## STIC2, Nucleoid-associated protein At2g24020, chloroplastic in Arabidopsis thaliana [O82230]

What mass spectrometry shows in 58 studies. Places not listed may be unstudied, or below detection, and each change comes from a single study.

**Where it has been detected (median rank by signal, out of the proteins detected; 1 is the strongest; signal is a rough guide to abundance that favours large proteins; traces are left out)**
- leaf [no. 340 of 2500 (15 studies, middle half 290 to 470)]
- leaf epidermis [no. 550 of 3700 (1 study)]
- leaf epidermis (Arabidopsis thaliana with Fusarium graminearum) [no. 590 of 3600 (1 study)]
- seed [no. 1100 of 7800 (1 study)]
- whole plant [no. 900 of 4800 (4 studies, 350 to 1400)]
- seedling [no. 880 of 3800 (17 studies, middle half 700 to 1700)]
- seedling (Arabidopsis thaliana with Actinacidiphila cocklensis) [no. 780 of 2400 (1 study)]
- cell suspension culture [no. 1500 of 4800 (1 study)]
- rosette [no. 1500 of 3800 (3 studies, 630 to 1800)]
- seedling (Arabidopsis thaliana with Actinacidiphila bryophytorum) [no. 1300 of 2400 (1 study)]
- dry seed [no. 1400 of 2800 (1 study)]
- shoot [no. 2100 of 4100 (4 studies, 980 to 3000)]
- cultured cells [no. 2400 of 5100 (2 studies, 2100 to 2600)]

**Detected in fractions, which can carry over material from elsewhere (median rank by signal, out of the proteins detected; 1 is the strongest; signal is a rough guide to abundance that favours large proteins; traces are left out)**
- seedling, heat-stable proteome [no. 130 of 650 (1 study)]
- leaf, membranes [no. 290 of 1500 (1 study)]
- shoot, thylakoids [no. 490 of 2600 (1 study)]
- leaf, thylakoid membranes [no. 430 of 2000 (1 study)]
- cell suspension culture, soluble fraction [no. 910 of 6000 (1 study)]
- leaf, cell wall [no. 570 of 2300 (1 study)]
- chloroplasts [no. 720 of 3700 (1 study)]

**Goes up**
- seeds of Arabidopsis thaliana Col-0; 72 h vs 48 h after imbibition: 3.9× (n=3)
- whole seedlings of Arabidopsis thaliana Col-0 grown 3 days in the dark; 24 h white light vs 0 h (etiolated): 1.6× (n=3)
- whole seedlings of Arabidopsis thaliana Col-0 grown 3 days in the dark; 48 h white light vs 0 h (etiolated): 2× (n=3)
- whole seedlings of Arabidopsis thaliana Col-0 grown 3 days in the dark; 72 h white light vs 0 h (etiolated): 2.2× (n=3)
- whole seedlings of Arabidopsis thaliana Col-0 grown 3 days in the dark; 96 h white light vs 0 h (etiolated): 2.2× (n=3)
- whole Arabidopsis thaliana plants; var1-1 mutant vs wild type, under cold stress at 12 °C: 2.1× (n=3)

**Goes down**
- leaves of mature rosette of Arabidopsis thaliana; ciaf1-1 mutant vs wild type Col-0: 1.4× (n=2)
- rosette leaves of hydroponically grown Arabidopsis thaliana Col-0 plants; iron deficiency vs control: 1.6× (n=4)
- rosette leaves of hydroponically grown Arabidopsis thaliana Col-0 plants; simultaneous copper and iron deficiency vs control: 1.8× (n=4)
- leaves of Arabidopsis thaliana plants; hypk-1 mutant vs wild type: 1.5× (n=3)
- rof1 rof2 double mutant Arabidopsis thaliana seedlings vs wild-type Arabidopsis thaliana seedlings; rof1 rof2 double mutant vs wild type, both at 22 °C: 1.6× (n=3)
- rof1 rof2 double mutant Arabidopsis thaliana seedlings vs wild-type Arabidopsis thaliana seedlings; rof1 rof2 double mutant vs wild type, both after heat acclimation at 37 °C: 1.7× (n=3)
- 6-day-old Arabidopsis thaliana Col-0 seedlings; lincomycin vs untreated, in Col-0: 4× (n=3)
- 6-day-old Arabidopsis thaliana gun1-102 mutant seedlings; lincomycin vs untreated, in gun1-102 mutant: 7.3× (n=3)
- shoots of 14-day-old Arabidopsis thaliana seedlings grown on MS Gelzan plates; proUBQ10::sfGFP-MfnG (OMY-producing) vs wild type: 1.6× (n=3)
- Arabidopsis thaliana Col-0 plants; nitrogen starvation vs control with nitrogen: 1.5× (n=4)
- Arabidopsis thaliana plants; nitrogen starvation vs control with nitrogen, in atg5 knockout: 2× (n=4)
- Arabidopsis thaliana plants; nitrogen starvation vs control with nitrogen, in atg7 knockout: 1.9× (n=4)
- Arabidopsis thaliana plants; nitrogen starvation vs control with nitrogen, in atg8 nine-gene mutant: 1.8× (n=4)

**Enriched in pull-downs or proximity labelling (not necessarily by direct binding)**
- streptavidin-enriched biotinylated proteins from aerial parts of estradiol-induced transgenic Arabidopsis thaliana plants; MKK2-TurboID pull-down vs TurboID alone: quantified only in MKK2-TurboID (n=3)
- streptavidin pull-downs of biotinylated proteins from leaves of Arabidopsis thaliana plants; Tic22-TurboID vs no TurboID, Col-0, normal light: 120× (n=3)
- streptavidin pull-downs of biotinylated proteins from leaves of Arabidopsis thaliana plants; Tic22-TurboID vs no TurboID, Col-0, high light: quantified only in Tic22-TID Col-0 HL (n=3)
- streptavidin pull-downs of biotinylated proteins from leaves of Arabidopsis thaliana plants; Tic22-TurboID vs no TurboID, rbl10 mutant, high light: 32× (n=3)